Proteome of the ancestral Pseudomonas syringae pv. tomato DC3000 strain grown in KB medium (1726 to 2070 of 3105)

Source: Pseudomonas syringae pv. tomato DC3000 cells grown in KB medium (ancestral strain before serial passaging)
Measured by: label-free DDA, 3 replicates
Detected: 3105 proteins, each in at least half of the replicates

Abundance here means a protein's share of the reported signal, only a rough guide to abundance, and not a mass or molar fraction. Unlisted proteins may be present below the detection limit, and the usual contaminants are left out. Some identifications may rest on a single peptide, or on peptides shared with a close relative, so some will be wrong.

1726. Omega-amidase YafV (PSPTO_1441)	30 ppm
1727. Glycosyl transferase, group 2 family protein (PSPTO_1074)	30 ppm
1728. PSPTO_3563	30 ppm
1729. Hydrolase, TatD family (PSPTO_2255)	30 ppm
1730. PSPTO_2371	30 ppm
1731. PSPTO_2296	30 ppm
1732. UPF0229 protein PSPTO_0546 (PSPTO_0546)	30 ppm
1733. WGR domain-containing protein (PSPTO_1349)	30 ppm
1734. Uncharacterized protein (PSPTO_4126)	30 ppm
1735. GTP cyclohydrolase 1 1 (folE1/folE2)	30 ppm
1736. Membrane protein, putative (PSPTO_0520)	30 ppm
1737. PSPTO_3711	30 ppm
1738. Peptide ABC transporter, periplasmic peptide-binding protein (PSPTO_0249)	30 ppm
1739. Transcriptional regulator, heavy metal-dependent (PSPTO_0749)	30 ppm
1740. Methylthioribulose-1-phosphate dehydratase (mtnB)	29 ppm
1741. DNA-binding protein (PSPTO_4760)	29 ppm
1742. Chemotaxis protein CheA (PSPTO_5030)	29 ppm
1743. Acyl-[acyl-carrier-protein]--UDP-N-acetylglucosamine O-acyltransferase (lpxA)	29 ppm
1744. PSPTO_4169	29 ppm
1745. Glycosyl transferase, group 2 family protein (PSPTO_1946)	29 ppm
1746. DNA primase TraC (PSPTO_B0057)	29 ppm
1747. TonB-dependent siderophore receptor, putative (PSPTO_2846)	29 ppm
1748. PSPTO_0730	29 ppm
1749. Dienelactone hydrolase domain-containing protein (PSPTO_1580)	29 ppm
1750. PSPTO_0783	29 ppm
1751. PSPTO_5557	29 ppm
1752. Phosphoribosyl-AMP cyclohydrolase (hisI)	29 ppm
1753. Phosphate starvation-inducible protein PsiF (PSPTO_4900)	29 ppm
1754. Methyl-accepting chemotaxis protein (PSPTO_5553)	29 ppm
1755. Probable protein kinase UbiB (ubiB)	29 ppm
1756. PSPTO_4160	29 ppm
1757. AmpE protein (PSPTO_0951)	29 ppm
1758. PSPTO_4640	29 ppm
1759. tRNA U34 carboxymethyltransferase (cmoB)	29 ppm
1760. ABC-type dipeptide transporter (PSPTO_3720)	29 ppm
1761. PSPTO_0067	29 ppm
1762. Chemotaxis protein CheA (PSPTO_1497)	29 ppm
1763. Conserved domain protein (PSPTO_4770)	28 ppm
1764. Inner membrane ABC transporter permease protein YejB (PSPTO_3718)	28 ppm
1765. Fructose repressor FruR, putative (PSPTO_0953)	28 ppm
1766. Glycerol-3-phosphate acyltransferase (plsB)	28 ppm
1767. Uncharacterized protein (PSPTO_0937)	28 ppm
1768. Phospho-2-dehydro-3-deoxyheptonate aldolase (PSPTO_1772)	28 ppm
1769. Acyl-homoserine lactone acylase PvdQ (pvdQ)	28 ppm
1770. Membrane protein, putative (PSPTO_2284)	28 ppm
1771. Response regulator (PSPTO_2128)	28 ppm
1772. PSPTO_2904	28 ppm
1773. Lipoprotein, putative (PSPTO_4336)	28 ppm
1774. PSPTO_1080	28 ppm
1775. Membrane protein, putative (PSPTO_3333)	28 ppm
1776. PSPTO_4225	28 ppm
1777. OmpA family protein (PSPTO_4117)	28 ppm
1778. dITP/XTP pyrophosphatase (PSPTO_5051)	28 ppm
1779. 2,3-dihydroxy-2,3-dihydro-p-cumate dehydrogenase (PSPTO_4200)	28 ppm
1780. L-methionine sulfoximine/L-methionine sulfone acetyltransferase (PSPTO_4892)	28 ppm
1781. Oxidoreductase, short chain dehydrogenase/reductase family (PSPTO_0743)	28 ppm
1782. ParA family protein (PSPTO_1986)	28 ppm
1783. Succinylglutamate desuccinylase/Aspartoacylase catalytic domain-containing protein (PSPTO_1829)	28 ppm
1784. PSPTO_4794	28 ppm
1785. TctC protein, putative (PSPTO_4232)	28 ppm
1786. Uncharacterized protein (PSPTO_5385)	28 ppm
1787. Peptide ABC transporter, periplasmic peptide-binding protein (PSPTO_4557)	27 ppm, found in 2 of 3
1788. DUF2937 family protein (PSPTO_3908)	27 ppm
1789. Acyl-CoA dehydrogenase family protein (PSPTO_2745)	27 ppm
1790. Serine kinase/phosphatase (PSPTO_0993)	27 ppm
1791. Short-chain fatty acid transporter (PSPTO_3457)	27 ppm, found in 2 of 3
1792. Methyl-accepting chemotaxis protein (PSPTO_3480)	27 ppm
1793. Membrane protein, putative (PSPTO_3923)	27 ppm
1794. DUF2164 domain-containing protein (PSPTO_5336)	27 ppm
1795. Peptide chain release factor 3 (prfC)	27 ppm
1796. IraD/Gp25-like domain-containing protein (PSPTO_5431)	27 ppm
1797. Alginate biosynthesis protein AlgA (algA)	27 ppm
1798. PSPTO_5516	27 ppm
1799. Transcriptional regulator, TetR family (PSPTO_3822)	27 ppm
1800. Sigma-54 dependent transcriptional regulator/response regulator (PSPTO_4176)	27 ppm
1801. Uncharacterized protein (PSPTO_3177)	27 ppm
1802. Shikimate 5-dehydrogenase, putative (PSPTO_2685)	27 ppm
1803. Uncharacterized protein (PSPTO_1850)	27 ppm
1804. serine O-acetyltransferase (PSPTO_5178)	27 ppm
1805. Oxygen-dependent choline dehydrogenase (betA)	27 ppm
1806. PSPTO_2592	27 ppm
1807. DUF2513 domain-containing protein (PSPTO_1085)	27 ppm
1808. ParA family protein (PSPTO_0855)	26 ppm
1809. Type VI secretion system baseplate subunit TssK (PSPTO_5420)	26 ppm
1810. Polysaccharide deacetylase family protein (PSPTO_3666)	26 ppm
1811. Glycosyl transferase, group 2 family protein (PSPTO_1947)	26 ppm
1812. Methyltransferase (PSPTO_3092)	26 ppm
1813. Cobyric acid synthase (cobQ)	26 ppm
1814. Uncharacterized protein (PSPTO_B0023)	26 ppm
1815. FAD dependent oxidoreductase domain-containing protein (PSPTO_2694)	26 ppm
1816. DNA-binding response regulator, LuxR family (PSPTO_0560)	26 ppm
1817. Translational regulator CsrA 2 (csrA2)	26 ppm
1818. PSPTO_5034	26 ppm
1819. Lipoprotein, putative (PSPTO_3626)	26 ppm
1820. Phenazine biosynthesis family protein (PSPTO_3588)	26 ppm
1821. PSPTO_5129	26 ppm
1822. High-affinity branched-chain amino acid transport ATP-binding protein (PSPTO_4915)	26 ppm
1823. DNA-binding response regulator (PSPTO_2223)	26 ppm
1824. PSPTO_4507	26 ppm
1825. Flagellar hook-length control protein-like C-terminal domain-containing protein (PSPTO_3636)	26 ppm
1826. ImpA N-terminal domain-containing protein (PSPTO_5434)	26 ppm
1827. PSPTO_2782	26 ppm
1828. Ribosomal RNA small subunit methyltransferase C (rsmC)	26 ppm
1829. Transporter, putative (PSPTO_2345)	26 ppm
1830. PSPTO_1833	26 ppm
1831. PSPTO_0701	26 ppm
1832. DNA-binding protein (PSPTO_0717)	25 ppm
1833. YqcC-like domain-containing protein (PSPTO_0979)	25 ppm
1834. Cation transporter (PSPTO_2476)	25 ppm
1835. Hrp pili protein HrpA (hrpA)	25 ppm
1836. Membrane protein, putative (PSPTO_5102)	25 ppm
1837. PSPTO_2568	25 ppm
1838. TonB-dependent siderophore receptor, putative (PSPTO_3574)	25 ppm
1839. Multidrug resistance protein, AcrA/AcrE family (PSPTO_2593)	25 ppm
1840. PSPTO_3508	25 ppm
1841. PSPTO_4824	25 ppm
1842. DNA-binding heavy metal response regulator, putative (PSPTO_3297)	25 ppm
1843. Phosphate-binding protein (PSPTO_5487)	25 ppm
1844. Methyl-accepting chemotaxis protein (PSPTO_0263)	25 ppm
1845. L-sorbosone dehydrogenase (PSPTO_1707)	25 ppm
1846. Chemotaxis protein CheW (PSPTO_1496)	25 ppm
1847. Shikimate kinase (aroK)	25 ppm
1848. PSPTO_1116	25 ppm
1849. TrbB protein, putative (PSPTO_B0075)	25 ppm
1850. Methyl-accepting chemotaxis protein (PSPTO_4541)	25 ppm
1851. Probable potassium transport system protein Kup (kup)	25 ppm
1852. 5-formyltetrahydrofolate cyclo-ligase (PSPTO_5227)	25 ppm
1853. NmrA-like domain-containing protein (PSPTO_3020)	25 ppm
1854. Ribosomal RNA small subunit methyltransferase D (PSPTO_0424)	25 ppm, found in 2 of 3
1855. PSPTO_1131	24 ppm
1856. PSPTO_4405	24 ppm
1857. Transcriptional regulator, LysR family (PSPTO_5405)	24 ppm
1858. Tellurite resistance protein TerB (PSPTO_2859)	24 ppm
1859. Orotate phosphoribosyltransferase (pyrE)	24 ppm
1860. Flagellar biosynthetic protein FlhB (PSPTO_3637)	24 ppm
1861. Probable S-methyl-5'-thioinosine phosphorylase (PSPTO_3506)	24 ppm
1862. Solute-binding protein family 3/N-terminal domain-containing protein (PSPTO_2187)	24 ppm
1863. PSPTO_5401	24 ppm
1864. PSPTO_2560	24 ppm
1865. ABC transporter, ATP-binding/permease protein (PSPTO_1736)	24 ppm
1866. Methyl-accepting chemotaxis protein (PSPTO_2441)	24 ppm
1867. OsmC family peroxiredoxin (PSPTO_4264)	24 ppm
1868. Coenzyme Q-binding protein COQ10 START domain-containing protein (PSPTO_4513)	24 ppm
1869. PSPTO_1111	24 ppm
1870. Potassium channel protein, putative (PSPTO_3784)	24 ppm
1871. Peptidase, M24 family protein (PSPTO_3437)	24 ppm
1872. DUF2288 domain-containing protein (PSPTO_4107)	24 ppm
1873. ABC-type dipeptide transporter (PSPTO_0264)	24 ppm
1874. Conserved domain protein (PSPTO_4297)	24 ppm
1875. PSPTO_1961	24 ppm
1876. ISPsy11, transposase OrfA (PSPTO_1877)	24 ppm
1877. Apolipoprotein N-acyltransferase (lnt)	24 ppm
1878. PSPTO_1694	24 ppm
1879. Resolvase, putative (PSPTO_2319)	24 ppm
1880. Lipoprotein, putative (PSPTO_3282)	23 ppm
1881. PSPTO_0729	23 ppm
1882. Transcriptional regulator, GntR family (PSPTO_2190)	23 ppm
1883. PSPTO_2702	23 ppm
1884. Endonuclease/exonuclease/phosphatase family protein (PSPTO_4669)	23 ppm
1885. Zinc-ribbon domain-containing protein (PSPTO_3655)	23 ppm
1886. Repressor protein c2 (PSPTO_0571)	23 ppm
1887. MOSC domain protein (PSPTO_0919)	23 ppm
1888. Glycosyl hydrolase, family 13 (PSPTO_3128)	23 ppm
1889. Carboxy-S-adenosyl-L-methionine synthase (cmoA)	23 ppm, found in 2 of 3
1890. Energy transducer TonB (PSPTO_0991)	23 ppm
1891. Membrane protein, putative (PSPTO_1273)	23 ppm
1892. Plasmid stabilization system protein (PSPTO_3677)	23 ppm
1893. 3-octaprenyl-4-hydroxybenzoate carboxy-lyase (ubiD)	23 ppm
1894. PSPTO_0085	23 ppm
1895. DUF2802 domain-containing protein (PSPTO_1989)	23 ppm
1896. Uncharacterized protein (PSPTO_3910)	23 ppm
1897. AcrB/AcrD/AcrF family protein (PSPTO_2755)	23 ppm
1898. PSPTO_5323	23 ppm
1899. Ribonuclease 3 (rnc)	22 ppm
1900. PSPTO_4180	22 ppm
1901. Metalloprotease TldD/E C-terminal domain-containing protein (PSPTO_0408)	22 ppm
1902. Nuclear transport factor 2 family protein (PSPTO_3078)	22 ppm
1903. PSPTO_3806	22 ppm
1904. DNA 3'-5' helicase (PSPTO_4751)	22 ppm
1905. Transcriptional regulator, LysR family (PSPTO_3081)	22 ppm
1906. HopL1 protein (PSPTO_2872)	22 ppm
1907. CheA signal transduction histidine kinase (PSPTO_3525)	22 ppm
1908. 7-cyano-7-deazaguanine synthase (queC)	22 ppm
1909. Transcriptional regulatory protein PhoP, putative (PSPTO_1679)	22 ppm
1910. DUF4124 domain-containing protein (PSPTO_0081)	22 ppm
1911. Nitronate monooxygenase (PSPTO_2972)	22 ppm
1912. Conserved domain protein (PSPTO_3132)	22 ppm
1913. EAL domain protein (PSPTO_0236)	22 ppm
1914. PSPTO_4686	22 ppm
1915. Methyl-accepting chemotaxis protein (PSPTO_3680)	22 ppm
1916. Protein-methionine-sulfoxide reductase catalytic subunit MsrP (msrP)	22 ppm
1917. Small-conductance mechanosensitive channel (PSPTO_2297)	22 ppm
1918. DNA-binding protein (PSPTO_2901)	22 ppm
1919. PSPTO_5223	22 ppm
1920. Metallo-beta-lactamase domain-containing protein (PSPTO_3548)	22 ppm
1921. PSPTO_5075	22 ppm
1922. diguanylate cyclase (PSPTO_0339)	22 ppm
1923. Ferrochelatase (hemH)	22 ppm
1924. cyclic-guanylate-specific phosphodiesterase (PSPTO_4208)	21 ppm
1925. Transcriptional regulator, TetR family (PSPTO_4908)	21 ppm, found in 2 of 3
1926. CheW domain protein (PSPTO_1987)	21 ppm
1927. Amino acid ABC transporter, ATP-binding protein (PSPTO_4140)	21 ppm
1928. PSPTO_1031	21 ppm
1929. Retropepsin-like aspartic endopeptidase domain-containing protein (PSPTO_2285)	21 ppm
1930. Acetyltransferase, GNAT family (PSPTO_0245)	21 ppm
1931. PSPTO_1831	21 ppm
1932. non-specific serine/threonine protein kinase (PSPTO_2718)	21 ppm
1933. HAD-superfamily hydrolase (PSPTO_4659)	21 ppm
1934. PSPTO_4735	21 ppm
1935. Inositol 2-dehydrogenase (iolG)	21 ppm
1936. PSPTO_3633	21 ppm
1937. ATP-dependent Clp protease adapter protein ClpS (clpS)	21 ppm
1938. PSPTO_0827	21 ppm
1939. PSPTO_3112	21 ppm
1940. PSPTO_1376	21 ppm
1941. AsmA domain-containing protein (PSPTO_4907)	21 ppm
1942. PSPTO_3829	21 ppm
1943. PSPTO_1858	21 ppm
1944. Type II toxin-antitoxin system VapB family antitoxin (PSPTO_B0074)	21 ppm
1945. DUF1289 domain-containing protein (PSPTO_1466)	21 ppm
1946. PSPTO_2561	21 ppm
1947. DUF805 domain-containing protein (PSPTO_0278)	21 ppm, found in 2 of 3
1948. PSPTO_4167	21 ppm
1949. Phosphoglycerate mutase family protein (PSPTO_5383)	20 ppm
1950. TIGR02444 family protein (PSPTO_0137)	20 ppm
1951. Cysteine synthase B (PSPTO_2430)	20 ppm
1952. K(+)/H(+) antiporter NhaP2 (nhaP2)	20 ppm
1953. Inorganic pyrophosphatase 2 (ppa2)	20 ppm
1954. Transcriptional regulator, TetR family (PSPTO_3698)	20 ppm
1955. PSPTO_3819	20 ppm
1956. Amine oxidase, flavin-containing protein (PSPTO_1118)	20 ppm
1957. PSPTO_2153	20 ppm, found in 2 of 3
1958. PSPTO_4415	20 ppm
1959. PSPTO_3003	20 ppm
1960. Fe2+/Zn2+ uptake regulation protein (PSPTO_5638)	20 ppm
1961. PSPTO_1991	20 ppm
1962. Cation-efflux pump FieF (PSPTO_4790)	20 ppm
1963. histidine kinase (PSPTO_1782)	20 ppm
1964. Methyl-accepting chemotaxis protein, putative (PSPTO_4531)	20 ppm
1965. AGE family epimerase/isomerase (PSPTO_3278)	20 ppm
1966. Translocation and assembly module TamB C-terminal domain-containing protein (PSPTO_2750)	20 ppm
1967. S1 motif domain-containing protein (PSPTO_1593)	20 ppm
1968. Effector protein (PSPTO_5502)	20 ppm
1969. Protein SlyX homolog (slyX)	20 ppm
1970. DUF484 family protein (PSPTO_0223)	20 ppm
1971. Thiopurine S-methyltransferase (tpm)	20 ppm
1972. Peptidase, U7 family (PSPTO_2728)	20 ppm
1973. DUF4124 domain-containing protein (PSPTO_0355)	20 ppm
1974. DUF1820 family protein (PSPTO_4803)	20 ppm
1975. PSPTO_5319	20 ppm
1976. Phosphoserine phosphatase (PSPTO_2281)	20 ppm
1977. ISPssy, transposase (PSPTO_0171)	19 ppm
1978. Oxidoreductase, short chain dehydrogenase/reductase family (PSPTO_1056)	19 ppm
1979. Homoserine O-succinyltransferase (metXS)	19 ppm
1980. ISPsy5, transposase (PSPTO_0035)	19 ppm
1981. Monovalent cation:proton antiporter, putative (PSPTO_3471)	19 ppm
1982. PSPTO_3706	19 ppm
1983. Histone deacetylase family protein (PSPTO_4662)	19 ppm
1984. Dephospho-CoA kinase (coaE)	19 ppm
1985. IolB protein (PSPTO_3498)	19 ppm
1986. Lipoprotein NlpD, putative (PSPTO_1564)	19 ppm
1987. Acyl-CoA dehydrogenase family protein (PSPTO_5020)	19 ppm
1988. Pyoverdine sidechain peptide synthetase III, L-Thr-L-Ser component (PSPTO_2149)	19 ppm
1989. Cyclic di-GMP-binding protein (PSPTO_1028)	19 ppm
1990. PSPTO_0699	19 ppm
1991. Virulence-associated protein, putative (PSPTO_1046)	19 ppm
1992. Bacterial luciferase family protein (PSPTO_2588)	19 ppm
1993. Lipoprotein, putative (PSPTO_0739)	19 ppm
1994. ThiJ/PfpI family protein (PSPTO_2954)	19 ppm
1995. PSPTO_3295	19 ppm
1996. PSPTO_0962	19 ppm
1997. Methyl-accepting chemotaxis protein (PSPTO_5352)	19 ppm
1998. Putative 3-methyladenine DNA glycosylase (PSPTO_4830)	19 ppm
1999. PSPTOA0035	19 ppm
2000. High-affinity branched-chain amino acid transport ATP-binding protein (PSPTO_4112)	18 ppm
2001. Ribonuclease P protein component (rnpA)	18 ppm
2002. EVE domain-containing protein (PSPTO_5229)	18 ppm
2003. P-type Cu(+) transporter (PSPTO_0750)	18 ppm
2004. 3-phosphoglycerate kinase (PSPTO_4087)	18 ppm
2005. Peptidyl-prolyl cis-trans isomerase (PSPTO_0808)	18 ppm
2006. NADP-dependent 3-hydroxy acid dehydrogenase YdfG (PSPTO_1864)	18 ppm
2007. Transcriptional regulator, LysR family (PSPTO_4612)	18 ppm
2008. PSPTO_0775	18 ppm
2009. Dual-specificity RNA methyltransferase RlmN (rlmN)	18 ppm
2010. HAD-superfamily hydrolase (PSPTO_5403)	18 ppm
2011. PSPTO_3663	18 ppm
2012. diguanylate cyclase (PSPTO_1305)	18 ppm
2013. PSPTO_2369	18 ppm
2014. Regulatory protein RecX (recX)	18 ppm
2015. Transcription elongation factor GreB (greB)	18 ppm
2016. Acetyltransferase, GNAT family (PSPTO_1003)	18 ppm
2017. Cobaltochelatase subunit CobN (PSPTO_3149)	18 ppm
2018. Uncharacterized protein (PSPTO_5392)	18 ppm
2019. PSPTO_2341	18 ppm
2020. UvrABC system protein B (uvrB)	18 ppm
2021. Phosphoglycolate phosphatase (PSPTO_0567)	18 ppm
2022. Lipoprotein (PSPTO_1519)	18 ppm, found in 2 of 3
2023. Abortive infection protein, internal deletion (PSPTO_3995)	18 ppm
2024. Probable alpha-L-glutamate ligase (rimK)	18 ppm
2025. Uncharacterized protein (PSPTO_3927)	18 ppm
2026. Transcriptional regulator, GntR family (PSPTO_5027)	18 ppm
2027. DUF7939 domain-containing protein (PSPTO_3764)	18 ppm
2028. Glycosyltransferase family 2 protein (PSPTO_4987)	18 ppm
2029. Auxin-binding protein, putative (PSPTO_2072)	18 ppm
2030. Protein-glutamine gamma-glutamyltransferase-like C-terminal domain-containing protein (PSPTO_4319)	18 ppm
2031. Type I restriction enzyme endonuclease subunit (PSPTO_1089)	18 ppm
2032. protein-glutamate O-methyltransferase (PSPTO_1495)	18 ppm
2033. PSPTO_0823	18 ppm
2034. Enoyl-CoA hydratase/isomerase family protein (PSPTO_2065)	18 ppm
2035. Transcriptional regulator, putative (PSPTO_3160)	18 ppm
2036. Rhs element Vgr protein (PSPTO_5415)	18 ppm
2037. KAP NTPase domain-containing protein (PSPTO_3386)	18 ppm
2038. PSPTO_4097	18 ppm
2039. Sensory box histidine kinase (PSPTO_0559)	18 ppm
2040. Cobalt transporter (PSPTO_3151)	18 ppm
2041. Histidine phosphatase family protein (PSPTO_2726)	18 ppm, found in 2 of 3
2042. tRNA-uridine aminocarboxypropyltransferase (PSPTO_1728)	18 ppm
2043. Transcriptional regulator, TetR family (PSPTO_4267)	17 ppm
2044. Exodeoxyribonuclease III, putative (PSPTO_0079)	17 ppm
2045. Glutathione S-transferase family protein (PSPTO_2032)	17 ppm
2046. cyclic-guanylate-specific phosphodiesterase (PSPTO_0306)	17 ppm
2047. ABC transporter, periplasmic substrate-binding protein, putative (PSPTO_2138)	17 ppm
2048. Helix-turn-helix domain-containing protein (PSPTO_5012)	17 ppm
2049. Type IV / VI secretion system DotU domain-containing protein (PSPTO_5419)	17 ppm
2050. PSPTO_4941	17 ppm
2051. Formamidopyrimidine-DNA glycosylase (mutM)	17 ppm
2052. PSPTO_0886	17 ppm
2053. Ethanolamine permease family protein (PSPTO_2026)	17 ppm, found in 2 of 3
2054. Iron-regulated membrane protein, putative (PSPTO_2145)	17 ppm, found in 2 of 3
2055. tRNA/rRNA methyltransferase SpoU type domain-containing protein (PSPTO_3916)	17 ppm
2056. HDOD domain-containing protein (PSPTO_0413)	17 ppm
2057. PSPTO_1526	17 ppm
2058. TIGR02281 family clan AA aspartic protease (PSPTO_4961)	17 ppm
2059. Lipoprotein (PSPTO_2489)	17 ppm
2060. Lipid-A-disaccharide synthase (lpxB)	17 ppm
2061. Lipoprotein, putative (PSPTO_5414)	17 ppm
2062. HDOD domain-containing protein (PSPTO_0064)	17 ppm
2063. Leucyl/phenylalanyl-tRNA--protein transferase (aat)	17 ppm
2064. Resolvase, putative (PSPTO_B0024)	17 ppm
2065. DUF3828 domain-containing protein (PSPTO_2503)	17 ppm
2066. GDP-6-deoxy-D-lyxo-4-hexulose reductase (PSPTO_1007)	17 ppm
2067. PSPTO_1977	17 ppm
2068. OmpA family protein (PSPTO_2189)	17 ppm
2069. PSPTO_2359	17 ppm
2070. DUF2188 domain-containing protein (PSPTO_4545)	17 ppm